## Lys48-linked polyubiquitin immunoprecipitation from day-5 adult Caenorhabditis elegans compared with an anti-FLAG control (1 to 258 of 516)

Wild-type hermaphrodite worms at day 5 of adulthood were lysed whole, with N-ethylmaleimide added to block deubiquitinases. The lysates were immunoprecipitated with an antibody specific for Lys48-linked polyubiquitin chains, or with an anti-FLAG antibody as a control for nonspecific binding. Lys48-linked chains are the main signal that targets proteins for degradation by the proteasome.

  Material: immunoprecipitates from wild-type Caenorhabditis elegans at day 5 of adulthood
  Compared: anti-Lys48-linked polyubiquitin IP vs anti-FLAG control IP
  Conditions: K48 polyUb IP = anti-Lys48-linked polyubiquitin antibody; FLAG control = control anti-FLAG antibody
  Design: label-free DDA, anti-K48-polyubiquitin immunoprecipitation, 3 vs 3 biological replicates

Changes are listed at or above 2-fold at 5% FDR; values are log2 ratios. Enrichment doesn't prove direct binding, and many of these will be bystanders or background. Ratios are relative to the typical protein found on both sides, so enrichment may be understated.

Of 1162 proteins tested, 516 were enriched.

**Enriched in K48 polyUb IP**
  spc-1 (Spectrin alpha chain) [+7.1, 3/3 agree]
  unc-70 (Spectrin beta chain) [+6.4, 3/3 agree]
  acly-2 (ATP-citrate synthase) [+6.2, 3/3 agree]
  drh-3 (Helicase ATP-binding domain-containing protein) [+5.7, 3/3 agree]
  mup-4 (Transmembrane matrix receptor MUP-4) [+5.4, 3/3 agree]
  edc-4 (FHA domain-containing protein) [+5.1, 3/3 agree]
  rpn-9 (26S proteasome non-ATPase regulatory subunit 13) [+4.4, 3/3 agree]
  let-92 (Serine/threonine-protein phosphatase 2A catalytic subunit) [+4.3, 3/3 agree]
  unc-44 (AO66 ankyrin) [+4.2, 3/3 agree]
  eif-3.F (Eukaryotic translation initiation factor 3 subunit F) [+4.1, 3/3 agree]
  rpn-2 (26S proteasome non-ATPase regulatory subunit 1) [+4.1, 3/3 agree]
  copa-1 (Coatomer subunit alpha) [+4.0, 3/3 agree]
  ketn-1 (Kettin homolog) [+3.9, 3/3 agree]
  hda-1 (Histone deacetylase 1) [+3.8, 3/3 agree]
  dhs-12 (NAD(P)-binding protein) [+3.8, 3/3 agree]
  cct-4 (T-complex protein 1 subunit delta) [+3.6, 3/3 agree]
  epi-1 (Laminin-like protein epi-1) [+3.5, 3/3 agree]
  lec-5 (Galectin) [+3.5, 3/3 agree]
  tln-1 (FERM domain-containing protein) [+3.5, 3/3 agree]
  paa-1 (Probable serine/threonine-protein phosphatase PP2A regulatory subunit) [+3.4, 3/3 agree]
  rpn-6.1 (Probable 26S proteasome regulatory subunit rpn-6.1) [+3.4, 3/3 agree]
  rpn-11 (26S proteasome non-ATPase regulatory subunit 14) [+3.4, 3/3 agree]
  nmy-1 (Myosin-11) [+3.3, 3/3 agree]
  nmy-2 (Myosin-11) [+3.2, 3/3 agree]
  skpo-1 (Peroxidase skpo-1) [+3.2, 3/3 agree]
  nova-1 (K Homology domain-containing protein) [+3.1, 3/3 agree]
  ucr-2.2 (Peptidase M16 N-terminal domain-containing protein) [+3.1, 3/3 agree]
  hmg-4 (FACT complex subunit SSRP1-A) [+3.0, 3/3 agree]
  cand-1 (Cullin-associated NEDD8-dissociated protein 1) [+3.0, 3/3 agree]
  tnt-2 (Troponin T) [+2.9, 3/3 agree]
  mai-2 (ATPase inhibitor mai-2, mitochondrial) [+2.9, 3/3 agree]
  rpt-1 (26S proteasome regulatory subunit 7) [+2.9, 3/3 agree]
  pcn-1 (Proliferating cell nuclear antigen) [+2.8, 3/3 agree]
  eif-3.B (Eukaryotic translation initiation factor 3 subunit B) [+2.8, 3/3 agree]
  let-805 (Fibronectin type-III domain-containing protein) [+2.8, 3/3 agree]
  clu-1 (Clustered mitochondria protein homolog) [+2.7, 3/3 agree]
  usp-14 (Ubiquitin carboxyl-terminal hydrolase 14) [+2.7, 3/3 agree]
  lam-1 (Laminin subunit beta-1) [+2.7, 3/3 agree]
  rsp-8 (RRM domain-containing protein) [+2.7, 3/3 agree]
  rpn-7 (26S proteasome non-ATPase regulatory subunit 6) [+2.7, 3/3 agree]
  pyr-1 (Multifunctional protein pyr-1) [+2.7, 3/3 agree]
  idh-1 (Isocitrate dehydrogenase) [+2.7, 3/3 agree]
  isp-1 (Cytochrome b-c1 complex subunit Rieske, mitochondrial) [+2.6, 3/3 agree]
  pbs-3 (Proteasome subunit beta type-3) [+2.6, 3/3 agree]
  eef-1B.2 (Probable elongation factor 1-beta/1-delta 2) [+2.6, 3/3 agree]
  mcm-2 (DNA helicase) [+2.6, 3/3 agree]
  rpn-5 (PCI domain-containing protein) [+2.6, 3/3 agree]
  lam-2 (Laminin-like protein lam-2) [+2.6, 3/3 agree]
  fum-1 (Probable fumarate hydratase, mitochondrial) [+2.5, 3/3 agree]
  gcn-1 (TOG domain-containing protein) [+2.5, 3/3 agree]
  ads-1 (Alkyldihydroxyacetonephosphate synthase) [+2.5, 3/3 agree]
  nars-1 (Asparagine--tRNA ligase, cytoplasmic) [+2.5, 3/3 agree]
  mca-3 (Calcium-transporting ATPase) [+2.5, 3/3 agree]
  fars-3 (Phenylalanine--tRNA ligase beta subunit) [+2.5, 3/3 agree]
  C05C10.3 (Probable succinyl-CoA:3-ketoacid coenzyme A transferase, mitochondrial) [+2.5, 3/3 agree]
  asg-2 (Probable ATP synthase subunit g 2, mitochondrial) [+2.5, 3/3 agree]
  cct-8 (T-complex protein 1 subunit theta) [+2.4, 3/3 agree]
  erfa-1 (Eukaryotic peptide chain release factor subunit 1) [+2.4, 3/3 agree]
  hsp-16.1 (Heat shock protein Hsp-16.1/Hsp-16.11) [+2.4, 3/3 agree]
  ZK1073.1 (Uncharacterized protein ZK1073.1) [+2.4, 3/3 agree]
  rpt-5 (26S protease regulatory subunit 6A) [+2.4, 3/3 agree]
  cey-3 (CSD domain-containing protein) [+2.4, 3/3 agree]
  cdc-48.1 (Transitional endoplasmic reticulum ATPase homolog 1) [+2.4, 3/3 agree]
  prp-8 (Pre-mRNA-splicing factor 8 homolog) [+2.4, 3/3 agree]
  C32F10.8 (alanine transaminase) [+2.4, 3/3 agree]
  tars-1 (Threonine--tRNA ligase, cytoplasmic) [+2.4, 3/3 agree]
  CELE_K07E3.4 (formate--tetrahydrofolate ligase) [+2.3, 3/3 agree]
  rpt-6 (26S proteasome regulatory subunit 8) [+2.3, 3/3 agree]
  ifd-2 (Intermediate filament protein ifd-2) [+2.3, 3/3 agree]
  trap-4 (Translocon-associated protein subunit delta) [+2.3, 3/3 agree]
  unc-22 (Twitchin) [+2.3, 3/3 agree]
  arx-4 (Probable actin-related protein 2/3 complex subunit 2) [+2.3, 3/3 agree]
  rnr-1 (Ribonucleoside-diphosphate reductase large subunit) [+2.3, 3/3 agree]
  CELE_ZK1058.9 (Uncharacterized protein) [+2.3, 3/3 agree]
  lin-53 (Probable histone-binding protein lin-53) [+2.3, 3/3 agree]
  pfk-1.1 (ATP-dependent 6-phosphofructokinase 1) [+2.2, 3/3 agree]
  cct-2 (T-complex protein 1 subunit beta) [+2.2, 3/3 agree]
  cah-4 (Alpha-carbonic anhydrase domain-containing protein) [+2.2, 3/3 agree]
  sqst-1 (ZZ-type domain-containing protein) [+2.2, 3/3 agree]
  aass-1 (Saccharopine dehydrogenase) [+2.2, 3/3 agree]
  csr-1 (Piwi domain-containing protein) [+2.2, 3/3 agree]
  ubq-2/ubq-1 (Ubiquitin-ribosomal protein eL40 fusion protein) [+2.2, 3/3 agree]
  dld-1 (Dihydrolipoyl dehydrogenase, mitochondrial) [+2.1, 3/3 agree]
  sucl-2 (Succinate--CoA ligase [ADP/GDP-forming] subunit alpha, mitochondrial) [+2.1, 3/3 agree]
  adk-1 (Adenosine kinase) [+2.1, 3/3 agree]
  ruvb-1 (RuvB-like 1) [+2.1, 3/3 agree]
  tcc-1 (Ribosome-binding protein 1) [+2.1, 3/3 agree]
  rpt-3 (Probable 26S proteasome regulatory subunit 6B) [+2.1, 3/3 agree]
  myo-5 (MYOsin heavy chain structural genes) [+2.1, 3/3 agree]
  cct-7 (T-complex protein 1 subunit eta) [+2.1, 3/3 agree]
  bckd-1A (2-oxoisovalerate dehydrogenase subunit alpha, mitochondrial) [+2.1, 3/3 agree]
  ifa-1 (Intermediate filament protein ifa-1) [+2.1, 3/3 agree]
  vha-11 (V-type proton ATPase subunit C) [+2.0, 3/3 agree]
  sams-1 (Probable S-adenosylmethionine synthase 1) [+2.0, 3/3 agree]
  tank-1 (Poly [ADP-ribose] polymerase tankyrase) [+2.0, 3/3 agree]
  C28H8.3 (Uncharacterized helicase C28H8.3) [+2.0, 3/3 agree]
  dlat-1 (Dihydrolipoyllysine-residue acetyltransferase component of pyruvate dehydrogenase complex, mitochondrial) [+2.0, 3/3 agree]
  rml-1 (UTP--glucose-1-phosphate uridylyltransferase) [+2.0, 3/3 agree]
  B0035.3 (Macro domain-containing protein) [+2.0, 3/3 agree]
  lro-1 (Lysosome-Related Organelle protein) [+2.0, 3/3 agree]
  C18B2.3 (Uncharacterized protein) [+2.0, 3/3 agree]
  mlc-3 (Myosin, essential light chain) [+2.0, 3/3 agree]
  gsy-1 (Glycogen [starch] synthase) [+2.0, 3/3 agree]
  kin-2 (cAMP-dependent protein kinase regulatory subunit) [+1.9, 3/3 agree]
  eif-4a3 (RNA helicase) [+1.9, 3/3 agree]
  pcca-1 (Propionyl-CoA carboxylase alpha chain, mitochondrial) [+1.9, 3/3 agree]
  deb-1 (Vinculin) [+1.9, 3/3 agree]
  alh-3 (10-formyltetrahydrofolate dehydrogenase) [+1.9, 3/3 agree]
  hprt-1 (Hypoxanthine phosphoribosyltransferase) [+1.9, 3/3 agree]
  phb-2 (Mitochondrial prohibitin complex protein 2) [+1.9, 3/3 agree]
  mua-6 (Intermediate filament protein ifa-2) [+1.8, 3/3 agree]
  atp-5 (ATP synthase subunit d, mitochondrial) [+1.8, 3/3 agree]
  cct-3 (T-complex protein 1 subunit gamma) [+1.8, 3/3 agree]
  acaa-2 (3-ketoacyl-CoA thiolase, mitochondrial) [+1.8, 3/3 agree]
  ahsa-1 (Activator of Hsp90 ATPase AHSA1-like N-terminal domain-containing protein) [+1.8, 3/3 agree]
  vha-5 (V-type proton ATPase 116 kDa subunit a 2) [+1.8, 3/3 agree]
  hsp-16.48 (Heat shock protein Hsp-16.48/Hsp-16.49) [+1.8, 3/3 agree]
  nuo-5 (NADH-ubiquinone oxidoreductase 75 kDa subunit, mitochondrial) [+1.7, 3/3 agree]
  pgk-1 (Probable phosphoglycerate kinase) [+1.7, 3/3 agree]
  gldc-1 (Glycine cleavage system P protein) [+1.7, 3/3 agree]
  gln-6 (glutamine synthetase) [+1.7, 3/3 agree]
  fbp-1 (Fructose-1,6-bisphosphatase isozyme 2) [+1.7, 3/3 agree]
  snr-2 (Probable small nuclear ribonucleoprotein-associated protein B) [+1.7, 3/3 agree]
  rfc-2 (Replication factor C subunit 2) [+1.7, 3/3 agree]
  lfi-1 (Rootletin-like coiled-coil domain-containing protein) [+1.7, 3/3 agree]
  cif-1 (COP9/Signalosome and eIF3 complex-shared subunit 1) [+1.7, 3/3 agree]
  pck-2 (Phosphoenolpyruvate carboxykinase [GTP]) [+1.6, 3/3 agree]
  sdha-1 (Succinate dehydrogenase [ubiquinone] flavoprotein subunit, mitochondrial) [+1.6, 3/3 agree]
  jmjc-1 (Bifunctional lysine-specific demethylase and histidyl-hydroxylase NO66) [+1.6, 3/3 agree]

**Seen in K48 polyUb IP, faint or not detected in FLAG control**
  eel-1 (HECT-type E3 ubiquitin transferase) [3/3 replicates]
  vdac-1 (Probable voltage-dependent anion-selective channel) [3/3 replicates]
  mlc-4 (Myosin regulatory light chain) [3/3 replicates]
  mlc-5 (Myosin-2 essential light chain) [3/3 replicates]
  rpn-1 (26S proteasome non-ATPase regulatory subunit 2) [3/3 replicates]
  CELE_T20F5.6 (RING-type domain-containing protein) [3/3 replicates]
  ubr-5 (E3 ubiquitin-protein ligase UBR5) [3/3 replicates]
  unc-89 (Muscle M-line assembly protein unc-89) [3/3 replicates]
  pgl-1 (Guanyl-specific ribonuclease pgl-1) [3/3 replicates]
  prmt-1 (Protein arginine N-methyltransferase 1) [3/3 replicates]
  C46G7.2 (Uncharacterized protein) [3/3 replicates]
  sec-61 [3/3 replicates]
  usp-5 (Ubiquitin carboxyl-terminal hydrolase) [3/3 replicates]
  hum-1 (Unconventional myosin-Ie) [3/3 replicates]
  acdh-11 (Acyl-CoA dehydrogenase family member 11) [3/3 replicates]
  eif-3.L (Eukaryotic translation initiation factor 3 subunit L) [3/3 replicates]
  ZK688.5 (Uncharacterized protein ZK688.5) [3/3 replicates]
  fasn-1 (Fatty acid synthase) [3/3 replicates]
  dhc-1 (Dynein heavy chain, cytoplasmic) [3/3 replicates]
  acdh-12 (Very long-chain specific acyl-CoA dehydrogenase, mitochondrial) [3/3 replicates]
  ribo-1 (Dolichyl-diphosphooligosaccharide--protein glycosyltransferase subunit 1) [3/3 replicates]
  exc-15 (NADP-dependent oxidoreductase domain-containing protein) [3/3 replicates]
  itx-1 (InTestinal NeureXin-like) [3/3 replicates]
  fcp-1 (RNA polymerase II subunit A C-terminal domain phosphatase) [3/3 replicates]
  mig-6 (Papilin) [3/3 replicates]
  faxc-1 (GST N-terminal domain-containing protein) [3/3 replicates]
  math-33 (Ubiquitin carboxyl-terminal hydrolase) [3/3 replicates]
  mtch-1 (Mitochondrial carrier) [3/3 replicates]
  misc-1 (Mitochondrial 2-oxoglutarate/malate carrier protein) [3/3 replicates]
  gana-1 (Alpha-galactosidase) [3/3 replicates]
  ifp-1 (Intermediate filament protein ifp-1) [3/3 replicates]
  hrpk-1 (Heterogeneous nuclear ribonucleoprotein K homolog) [3/3 replicates]
  grl-16 (Ground-like domain-containing protein) [3/3 replicates]
  csq-1 (Calsequestrin) [3/3 replicates]
  hrpu-2 (RRM domain-containing protein) [3/3 replicates]
  pgam-5 (Serine/threonine-protein phosphatase Pgam5, mitochondrial) [3/3 replicates]
  CELE_F35D11.4 (CYTH domain-containing protein) [3/3 replicates]
  enpl-1 (Endoplasmin homolog) [3/3 replicates]
  copb-2 (Probable coatomer subunit beta') [3/3 replicates]
  npp-8 (Nucleoporin_N domain-containing protein) [3/3 replicates]
  hecd-1 (E3 ubiquitin-protein ligase hecd-1) [3/3 replicates]
  hcf-1 (Host cell factor homolog hcf-1) [3/3 replicates]
  sti-1 (Stress-induced-phosphoprotein 1) [3/3 replicates]
  tsfm-1 (Elongation factor Ts, mitochondrial) [3/3 replicates]
  ppm-1.A (Protein phosphatase ppm-1.A) [3/3 replicates]
  idh-2 (Isocitrate dehydrogenase) [3/3 replicates]
  C36A4.4 (Probable UDP-N-acetylglucosamine pyrophosphorylase) [3/3 replicates]
  C18B2.5 (G domain-containing protein) [3/3 replicates]
  pid-3 (Protein pid-3) [3/3 replicates]
  CELE_Y55F3AM.13 (FH2 domain-containing protein) [3/3 replicates]
  CELE_H14E04.2 (Winged helix-turn-helix domain-containing protein) [3/3 replicates]
  lcmt-1 (Leucine carboxyl methyltransferase 1) [3/3 replicates]
  fars-1 (phenylalanine--tRNA ligase) [3/3 replicates]
  ldp-1 (Lipid droplet localized protein) [3/3 replicates]
  pbs-4 (Proteasome subunit beta type-2) [3/3 replicates]
  rplp-2.2 (Large ribosomal subunit protein P2) [3/3 replicates]
  rpn-13 (Proteasomal ubiquitin receptor ADRM1 homolog) [3/3 replicates]
  CELE_Y57A10A.13 (3'-5' exonuclease domain-containing protein) [3/3 replicates]
  spg-7 (AFG3-like protein spg-7) [3/3 replicates]
  stl-1 (Stomatin-like protein stl-1) [3/3 replicates]
  acdh-9 (Isobutyryl-CoA dehydrogenase, mitochondrial) [3/3 replicates]
  CELE_T02H6.11 (Cytochrome b-c1 complex subunit 7) [3/3 replicates]
  CELE_ZK829.7 (Enoyl reductase (ER) domain-containing protein) [3/3 replicates]
  gst-36 (Probable glutathione S-transferase gst-36) [3/3 replicates]
  nuo-4 (NADH dehydrogenase [ubiquinone] 1 alpha subcomplex subunit 10, mitochondrial) [3/3 replicates]
  CELE_K12C11.1 (Xaa-Pro dipeptidase) [3/3 replicates]
  pat-4 (Integrin-linked protein kinase homolog pat-4) [3/3 replicates]
  maph-1.2 (Microtubule-associated protein futsch) [3/3 replicates]
  kat-1 (Acetyl-CoA acetyltransferase homolog, mitochondrial) [3/3 replicates]
  dnc-1 (Dynactin subunit 1) [3/3 replicates]
  ivd-1 (Isovaleryl-CoA dehydrogenase, mitochondrial) [3/3 replicates]
  zig-12 (Ig-like domain-containing protein) [3/3 replicates]
  rpn-8 (26S proteasome non-ATPase regulatory subunit 7) [3/3 replicates]
  nduf-9 (NADH dehydrogenase [ubiquinone] 1 alpha subcomplex subunit 9, mitochondrial) [3/3 replicates]
  T25B9.9 (6-phosphogluconate dehydrogenase, decarboxylating) [3/3 replicates]
  pbs-7 (Proteasome subunit beta) [3/3 replicates]
  egc-2 (CCHC-type domain-containing protein) [3/3 replicates]
  ubh-4 (Ubiquitin carboxyl-terminal hydrolase ubh-4) [3/3 replicates]
  sdhb-1 (Succinate dehydrogenase [ubiquinone] iron-sulfur subunit, mitochondrial) [3/3 replicates]
  K11H3.3 (Putative tricarboxylate transport protein, mitochondrial) [3/3 replicates]
  rpn-10 (26S proteasome non-ATPase regulatory subunit 4) [3/3 replicates]
  arx-2 (Actin-related protein 2) [3/3 replicates]
  CELE_F45D11.15 (B30.2/SPRY domain-containing protein) [3/3 replicates]
  sqd-1 (RRM domain-containing protein) [3/3 replicates]
  cysl-2 (Bifunctional L-3-cyanoalanine synthase/cysteine synthase) [3/3 replicates]
  tba-1 (Tubulin alpha chain) [3/3 replicates]
  rpl-38 (Large ribosomal subunit protein eL38) [3/3 replicates]
  ech-6 (Probable enoyl-CoA hydratase, mitochondrial) [3/3 replicates]
  ncs-2 (Neuronal calcium sensor 2) [3/3 replicates]
  K02F3.2 (Probable calcium-binding mitochondrial carrier K02F3.2) [3/3 replicates]
  glrx-3 (Glutaredoxin 3) [3/3 replicates]
  cbd-1 (Chitin-binding domain protein cbd-1) [3/3 replicates]
  ppw-1 (Piwi-like protein) [3/3 replicates]
  akt-1 (Serine/threonine-protein kinase akt-1) [3/3 replicates]
  nep-17 (Peptidase_M13_N domain-containing protein) [3/3 replicates]
  cox-5b (COX5B-domain-containing protein) [3/3 replicates]
  nduf-11 (Complex I-B14.7) [3/3 replicates]
  CELE_T03D8.6 (Gamma-glutamyltransferase) [3/3 replicates]
  dyci-1 (WD_REPEATS_REGION domain-containing protein) [3/3 replicates]
  prp-3 (U4/U6 small nuclear ribonucleoprotein Prp3) [3/3 replicates]
  unc-112 (Protein unc-112) [3/3 replicates]
  swsn-1 (SWI/SNF complex subunit SMARCC2) [3/3 replicates]
  ndub-10 (NADH dehydrogenase [ubiquinone] 1 beta subcomplex subunit 10) [3/3 replicates]
  vha-9 (Probable V-type proton ATPase subunit F) [3/3 replicates]
  alh-11 (Aldehyde dehydrogenase domain-containing protein) [3/3 replicates]
  snrp-200 (U5 small nuclear ribonucleoprotein 200 kDa helicase) [3/3 replicates]
  nkb-1 (Sodium/potassium-transporting ATPase subunit beta-1) [3/3 replicates]
  ddx-19 (RNA helicase) [3/3 replicates]
  CELE_Y62E10A.6 (NADPH:adrenodoxin oxidoreductase, mitochondrial) [3/3 replicates]
  alh-1 (Aldehyde dehydrogenase domain-containing protein) [3/3 replicates]
  tba-7 (Tubulin alpha chain) [3/3 replicates]
  C14C10.5 (Proteasome activator complex subunit 4) [3/3 replicates]
  mmcm-1 (Probable methylmalonyl-CoA mutase, mitochondrial) [3/3 replicates]
  hpo-29 (N-alpha-acetyltransferase 16, NatA auxiliary subunit) [3/3 replicates]
  txl-1 (Thioredoxin-like protein) [3/3 replicates]
  rod-1 (Kinetochore-associated protein rod-1) [3/3 replicates]
  sma-1 (Spectrin beta chain) [3/3 replicates]
  nmt-1 (Probable glycylpeptide N-tetradecanoyltransferase) [3/3 replicates]
  czw-1 (Centromere/kinetochore protein zw10 homolog) [3/3 replicates]
  tba-4 (Tubulin alpha chain) [3/3 replicates]
  ndua-2 (NADH dehydrogenase [ubiquinone] 1 alpha subcomplex subunit 2) [3/3 replicates]
  mix-1 (Mitotic chromosome and X-chromosome-associated protein mix-1) [3/3 replicates]
  gln-1 (glutamine synthetase) [3/3 replicates]
  xpo-7 (Exportin-7) [3/3 replicates]
  CELE_F35G12.12 (26S proteasome non-ATPase regulatory subunit 5) [3/3 replicates]
  W09H1.5 (Enoyl-[acyl-carrier-protein] reductase, mitochondrial) [3/3 replicates]
  copd-1 (Probable coatomer subunit delta) [3/3 replicates]
  aprt-1 (Adenine phosphoribosyltransferase) [3/3 replicates]
  C08E8.4 (NADAR domain-containing protein) [3/3 replicates]

Subunits of the 26S proteasome regulatory particle (RPN-1, RPN-2, RPN-6.1, RPN-9, RPN-11) are strongly enriched, together with ubiquitin-pathway factors such as the E3 ligases UBR-5 and EEL-1, the deubiquitinase USP-5, CDC-48.2 and CAND-1. This fits capture of proteins carrying degradation-type chains along with the machinery that handles them. A pull-down like this does not separate directly ubiquitinated proteins from their binding partners, so large cytoskeletal assemblies such as spectrins, ankyrin and non-muscle myosins may be enriched partly through association.